Sus scrofa 1-acyl-sn-glycerol-3-phosphate acyltransferase (AGPAT1)

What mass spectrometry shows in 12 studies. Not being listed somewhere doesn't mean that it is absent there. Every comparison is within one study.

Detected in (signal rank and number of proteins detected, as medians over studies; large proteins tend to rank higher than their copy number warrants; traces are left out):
- breast [#140 of 2200 (1 study)]
- lung [#1500 of 6100 (1 study)]
- stomach fundus [#1000 of 2400 (1 study)]
- pancreas [#2300 of 6500 (2 studies, 2200 to 2400)]
- stomach pylorus [#1700 of 3000 (1 study)]
- granulosa cells [#2200 of 3700 (2 studies, 1900 to 2600)]
- longissimus dorsi muscle [#2600 of 5100 (1 study)]
- pancreatic ductal organoids [#3400 of 8300 (1 study)]
- lung [#2600 of 4600 (1 study)]
- anterior pituitary cells [#3100 of 6400 (1 study)]
- liver [#3900 of 5600 (1 study)]

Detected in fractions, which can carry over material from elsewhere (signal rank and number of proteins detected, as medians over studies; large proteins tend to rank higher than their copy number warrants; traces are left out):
- breast, decellularized extracellular matrix [#86 of 1300 (1 study)]